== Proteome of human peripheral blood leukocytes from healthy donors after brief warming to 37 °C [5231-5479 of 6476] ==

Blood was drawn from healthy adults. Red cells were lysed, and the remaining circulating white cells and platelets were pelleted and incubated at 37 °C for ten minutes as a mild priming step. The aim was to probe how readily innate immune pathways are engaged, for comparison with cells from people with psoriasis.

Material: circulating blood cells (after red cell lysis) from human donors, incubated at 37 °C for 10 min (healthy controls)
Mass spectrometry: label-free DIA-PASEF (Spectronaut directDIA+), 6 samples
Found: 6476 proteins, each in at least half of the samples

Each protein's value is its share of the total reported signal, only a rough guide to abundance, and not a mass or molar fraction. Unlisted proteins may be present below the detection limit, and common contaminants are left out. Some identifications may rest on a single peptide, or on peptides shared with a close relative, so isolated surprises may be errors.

Gene	Name	Share (ppm)
CD6	T-cell differentiation antigen CD6	4.2
GPALPP1	GPALPP motifs-containing protein 1	4.2
KDM1B	Lysine-specific histone demethylase 2	4.2
EGF	Pro-epidermal growth factor	4.2
ATAD2	ATPase family AAA domain-containing protein 2	4.2
ANAPC10	Anaphase-promoting complex subunit 10	4.2
PES1	Pescadillo homolog	4.2
BUD23	18S rRNA (guanine-N(7))-methyltransferase	4.2
PCSK6	Proprotein convertase subtilisin/kexin type 6	4.2
CHD3	Chromodomain-helicase-DNA-binding protein 3	4.2
EXOSC1	Exosome complex component CSL4	4.2
TWF1	Twinfilin-1	4.2
ANKRD27	Ankyrin repeat domain-containing protein 27	4.2
BCL11B	B-cell lymphoma/leukemia 11B	4.2
RANBP10	Ran-binding protein 10	4.2
AKR1C3	Aldo-keto reductase family 1 member C3	4.2
SLC9A6	Sodium/hydrogen exchanger 6	4.2
GSTM1	Glutathione S-transferase Mu 1	4.2
TRIM26	Tripartite motif-containing protein 26	4.2
NATD1	Protein NATD1	4.2
CYB5R2	NADH-cytochrome b5 reductase 2	4.2
ZKSCAN1	Zinc finger protein with KRAB and SCAN domains 1	4.2
TRIM65	E3 ubiquitin-protein ligase TRIM65	4.2
COMMD3-BMI1	Polycomb complex protein BMI-1	4.2
IDNK	Probable gluconokinase	4.2
ELP4	Elongator complex protein 4	4.2
CLCN3	H(+)/Cl(-) exchange transporter 3	4.1
BLTP3B	Bridge-like lipid transfer protein family member 3B	4.1
KCTD10	BTB/POZ domain-containing adapter for CUL3-mediated RhoA degradation protein 3	4.1
PGLYRP2	N-acetylmuramoyl-L-alanine amidase	4.1
MAN1A2	Mannosyl-oligosaccharide 1,2-alpha-mannosidase IB	4.1
TIMM10B	Mitochondrial import inner membrane translocase subunit Tim10 B	4.1
RPP30	Ribonuclease P protein subunit p30	4.1
OGFOD1	Prolyl 3-hydroxylase OGFOD1	4.1
C1GALT1C1	C1GALT1-specific chaperone 1	4.1
CDK19	Cyclin-dependent kinase 19	4.1
COX15	Heme A synthase COX15	4.1
MTCL1	Microtubule cross-linking factor 1	4.1
TNFAIP6	Tumor necrosis factor-inducible gene 6 protein	4.1
DCUN1D5	DCN1-like protein 5	4.1
DDX50	ATP-dependent RNA helicase DDX50	4.1
TDP2	Tyrosyl-DNA phosphodiesterase 2	4.1
TXLNG	Gamma-taxilin	4.1
ATP13A2	Polyamine-transporting ATPase 13A2	4.1
ANKRD17	Ankyrin repeat domain-containing protein 17	4.1
RPF2	Ribosome production factor 2 homolog	4.1
CARMIL1	F-actin-uncapping protein LRRC16A	4.1
LTN1	E3 ubiquitin-protein ligase listerin	4.1
SLA	Src-like-adapter	4.1
ILVBL	2-hydroxyacyl-CoA lyase 2	4.1
RSRC1	Serine/Arginine-related protein 53	4.1
PARG	Poly(ADP-ribose) glycohydrolase	4.1
WDR55	WD repeat-containing protein 55	4.1
ACOX3	Peroxisomal acyl-coenzyme A oxidase 3	4.1
CNNM3	Metal transporter CNNM3	4.1
PPAT	Amidophosphoribosyltransferase	4.1
WDR41	WD repeat-containing protein 41	4.1
PHACTR2	Phosphatase and actin regulator	4.1
DAG1	Dystroglycan 1	4
EPPK1	Epiplakin	4
DOCK9	Dedicator of cytokinesis protein 9	4
PIGN	GPI ethanolamine phosphate transferase 1	4
PPIL2	RING-type E3 ubiquitin-protein ligase PPIL2	4
ALDH18A1	Delta-1-pyrroline-5-carboxylate synthase	4
ABTB3	Ankyrin repeat- and BTB/POZ domain-containing protein 3	4
PRKACG	cAMP-dependent protein kinase catalytic subunit gamma	4
TMCC1	Transmembrane and coiled-coil domains protein 1	4
RXRB	Retinoic acid receptor RXR-beta	4
NRDE2	Nuclear exosome regulator NRDE2	4
GLT1D1	Glycosyltransferase 1 domain-containing protein 1	4
UTP20	Small subunit processome component 20 homolog	4
FOXO1	Forkhead box protein O1	4
TASOR	Protein TASOR	4
OAS1	2'-5' oligoadenylate synthase	4
GOLT1B	Vesicle transport protein GOT1B	4
MLST8	Target of rapamycin complex subunit LST8	4
RHBDF2	Inactive rhomboid protein 2	4
POGK	Pogo transposable element with KRAB domain	4
IRAG1	Inositol 1,4,5-triphosphate receptor associated 1	4
RBPMS2	RNA-binding protein with multiple splicing 2	4
RB1	Retinoblastoma-associated protein	4
GOLGA5	Golgin subfamily A member 5	4
BAD	Bcl2-associated agonist of cell death	4
TRMT61A	tRNA (adenine(58)-N(1))-methyltransferase catalytic subunit TRMT61A	4
ERCC2	General transcription and DNA repair factor IIH helicase subunit XPD	4
SBNO1	Protein strawberry notch homolog 1	4
STARD10	START domain-containing protein 10	4
RPRD1A	Regulation of nuclear pre-mRNA domain-containing protein 1A	4
ARK2N	Protein ARK2N	4
UBAP2L	Ubiquitin-associated protein 2-like	4
IGSF8	Immunoglobulin superfamily member 8	4
TRAPPC14	Trafficking protein particle complex subunit 14	4
MT-ND6	NADH-ubiquinone oxidoreductase chain 6	4
ELP2	Elongator complex protein 2	4
ETNK1	Ethanolamine kinase 1	4
JMJD7	Bifunctional peptidase and (3S)-lysyl hydroxylase JMJD7	4
TAB2	TGF-beta-activated kinase 1 and MAP3K7-binding protein 2	4
DDX55	ATP-dependent RNA helicase DDX55	4
SLU7	Pre-mRNA-splicing factor SLU7	4
FXR2	RNA-binding protein FXR2	4
KLRG1	Killer cell lectin-like receptor subfamily G member 1	4
THOP1		4
PSG9	Pregnancy-specific beta-1-glycoprotein 9	4
H1-1	Histone H1.1	4
CDK2	Cyclin-dependent kinase 2	3.9
BTN2A1	Butyrophilin subfamily 2 member A1	3.9
USP48	Ubiquitin carboxyl-terminal hydrolase 48	3.9
CFHR1	Complement factor H-related protein 1	3.9
KRIT1	Krev interaction trapped protein 1	3.9
PGK2	Phosphoglycerate kinase 2	3.9
FHIT	Bis(5'-adenosyl)-triphosphatase	3.9
SLC37A4	Glucose-6-phosphate exchanger SLC37A4	3.9
BTAF1	TATA-binding protein-associated factor 172	3.9
APOL3	Apolipoprotein L3	3.9
NPM3	Nucleoplasmin-3	3.9
GTF2H1	General transcription factor IIH subunit 1	3.9
ING1	Inhibitor of growth protein 1	3.9
FGD2	FYVE, RhoGEF and PH domain-containing protein 2	3.9
TRAPPC2/TRAPPC2B	Trafficking protein particle complex subunit 2	3.9
TTC9	Tetratricopeptide repeat protein 9A	3.9
UMAD1	UBAP1-MVB12-associated (UMA)-domain containing protein 1	3.9
NCDN	Neurochondrin	3.9
RGL2	Ral guanine nucleotide dissociation stimulator-like 2	3.9
ADARB1	Double-stranded RNA-specific editase 1	3.9
NIFK	MKI67 FHA domain-interacting nucleolar phosphoprotein	3.9
MRPL42	Large ribosomal subunit protein mL42	3.9
SARAF	Store-operated calcium entry-associated regulatory factor	3.9
BCL2L11	Bcl-2-like protein 11	3.9
MCFD2	Multiple coagulation factor deficiency protein 2	3.9
ABCD3	ATP-binding cassette sub-family D member 3	3.9
FERRY3	Ferry endosomal RAB5 effector complex subunit 3	3.9
TNFSF13	Tumor necrosis factor ligand superfamily member 13	3.9
STN1	CST complex subunit STN1	3.9
TNS1	Tensin 1	3.9
DECR2	Peroxisomal 2,4-dienoyl-CoA reductase [(3E)-enoyl-CoA-producing]	3.8
C9orf78	Splicing factor C9orf78	3.8
GSTM5	Glutathione S-transferase Mu 5	3.8
TRMT1L	tRNA (guanine(27)-N(2))-dimethyltransferase	3.8
INTS14	Integrator complex subunit 14	3.8
THUMPD3	tRNA (guanine(6)-N(2))-methyltransferase THUMP3	3.8
OSGEPL1	tRNA N6-adenosine threonylcarbamoyltransferase, mitochondrial	3.8
ARHGEF11	Rho guanine nucleotide exchange factor 11	3.8
SERPINA6	Corticosteroid-binding globulin	3.8
ITPKB	Inositol-trisphosphate 3-kinase B	3.8
TMEM102	Transmembrane protein 102	3.8
XPO5	Exportin-5	3.8
EIF4EBP2	Eukaryotic translation initiation factor 4E-binding protein 2	3.8
SLC35F6	Solute carrier family 35 member F6	3.8
TAX1BP1	Tax1-binding protein 1	3.8
C1orf50	Uncharacterized protein C1orf50	3.8
HAL	Histidine ammonia-lyase	3.8
RCCD1	RCC1 domain-containing protein 1	3.8
POLD3	DNA polymerase delta subunit 3	3.8
NDOR1	NADPH-dependent diflavin oxidoreductase 1	3.8
IP6K1	Inositol hexakisphosphate kinase 1	3.8
GAPT	Protein GAPT	3.8
SSH2	Protein phosphatase Slingshot homolog 2	3.8
BET1L	BET1-like protein	3.8
VPS26C	Vacuolar protein sorting-associated protein 26C	3.8
MORC3	MORC family CW-type zinc finger protein 3	3.8
STAB1	Stabilin-1	3.8
FCHSD1	F-BAR and double SH3 domains protein 1	3.8
NAPB	Beta-soluble NSF attachment protein	3.8
WDR36	WD repeat-containing protein 36	3.8
FEZ2	Fasciculation and elongation protein zeta-2	3.8
NOL9	Polynucleotide 5'-hydroxyl-kinase NOL9	3.8
FAM8A1	Protein FAM8A1	3.8
RAF1	RAF proto-oncogene serine/threonine-protein kinase	3.7
MRPS16	Small ribosomal subunit protein bS16m	3.7
NR2C2AP	Nuclear receptor 2C2-associated protein	3.7
IGFBP7	Insulin-like growth factor-binding protein 7	3.7
KCMF1	E3 ubiquitin-protein ligase KCMF1	3.7
JUP	Junction plakoglobin	3.7
NMT2	Glycylpeptide N-tetradecanoyltransferase 2	3.7
CBLL1	E3 ubiquitin-protein ligase Hakai	3.7
HAUS5	HAUS augmin-like complex subunit 5	3.7
IGFALS	Insulin-like growth factor-binding protein complex acid labile subunit	3.7
HDGFL3	Hepatoma-derived growth factor-related protein 3	3.7
BPHL	Serine hydrolase BPHL	3.7
BMP2K	BMP-2-inducible protein kinase	3.7
GPR107	Protein GPR107	3.7
ODF2	Outer dense fiber protein 2	3.7
HSF1	Heat shock factor protein 1	3.7
INPP1	Inositol polyphosphate 1-phosphatase	3.7
GNB5	Guanine nucleotide-binding protein subunit beta-5	3.7
POLDIP3	Polymerase delta-interacting protein 3	3.7
TMEM41B	Transmembrane protein 41B	3.7
DVL3	Segment polarity protein dishevelled homolog DVL-3	3.7
PON2	Serum paraoxonase/arylesterase 2	3.7
ADNP	Activity-dependent neuroprotector homeobox protein	3.7
REEP3	Receptor expression-enhancing protein 3	3.7
PTAR1	Protein prenyltransferase alpha subunit repeat-containing protein 1	3.7
GOLIM4	Golgi integral membrane protein 4	3.7
RNF214	RING finger protein 214	3.7
MCM2	DNA replication licensing factor MCM2	3.7
METTL13	eEF1A lysine and N-terminal methyltransferase	3.7
NSMCE3	Non-structural maintenance of chromosomes element 3 homolog	3.7
LAPTM5	Lysosomal-associated transmembrane protein 5	3.7
ZER1	Protein zer-1 homolog	3.7
IGHD	Immunoglobulin heavy constant delta	3.7
XYLT2	Xylosyltransferase 2	3.7
PCNT	Pericentrin	3.7
C5	Complement C5	3.7
GOPC	Golgi-associated PDZ and coiled-coil motif-containing protein	3.7
TTI2	TELO2-interacting protein 2	3.7
SEC61G	Protein transport protein Sec61 subunit gamma	3.6
UBE4B	Ubiquitin conjugation factor E4 B	3.6
WRNIP1	ATPase WRNIP1	3.6
LSM1	U6 snRNA-associated Sm-like protein LSm1	3.6
NOP9	Nucleolar protein 9	3.6
MRPL2	Large ribosomal subunit protein uL2m	3.6
NSMAF	Protein FAN	3.6
HEXIM1	Protein HEXIM1	3.6
GIMAP2	GTPase IMAP family member 2	3.6
HEATR5A	HEAT repeat-containing protein 5A	3.6
B3GLCT	Beta-1,3-glucosyltransferase	3.6
NDC1	Nucleoporin NDC1	3.6
ZNFX1	NFX1-type zinc finger-containing protein 1	3.6
PRR14	Proline-rich protein 14	3.6
GEMIN8	Gem-associated protein 8	3.6
CFLAR	CASP8 and FADD-like apoptosis regulator	3.6
PI3	Elafin	3.6
UBR7	Putative E3 ubiquitin-protein ligase UBR7	3.6
CTSL	Procathepsin L	3.6
CD27	CD27 antigen	3.6
ITPRID2	Protein ITPRID2	3.6
MKRN1	E3 ubiquitin-protein ligase makorin-1	3.6
GRAP	GRB2-related adapter protein	3.6
TEX2	Testis-expressed protein 2	3.6
GNE	Bifunctional UDP-N-acetylglucosamine 2-epimerase/N-acetylmannosamine kinase	3.6
CSTF2T	Cleavage stimulation factor subunit 2 tau variant	3.6
EFNB1	Ephrin-B1	3.6
SULF2	Extracellular sulfatase Sulf-2	3.6
OXSM	3-oxoacyl-[acyl-carrier-protein] synthase, mitochondrial	3.6
CXXC1	CXXC-type zinc finger protein 1	3.6
TINF2	TERF1-interacting nuclear factor 2	3.6
SLC25A4	ADP/ATP translocase 1	3.6
PNPLA8	Calcium-independent phospholipase A2-gamma	3.6
MSL1	Male-specific lethal 1 homolog	3.6
ZNF143	Zinc finger protein 143	3.6
ELP6	Elongator complex protein 6	3.6
FOCAD	Focadhesin	3.6
MINDY3	Ubiquitin carboxyl-terminal hydrolase MINDY-3	3.5
DYM	Dymeclin	3.5
RGS2	Regulator of G-protein signaling 2	3.5
KAT6A	Histone acetyltransferase KAT6A	3.5
PGS1	CDP-diacylglycerol--glycerol-3-phosphate 3-phosphatidyltransferase, mitochondrial	3.5
CEP120	Centrosomal protein of 120 kDa	3.5
TARBP2	RISC-loading complex subunit TARBP2	3.5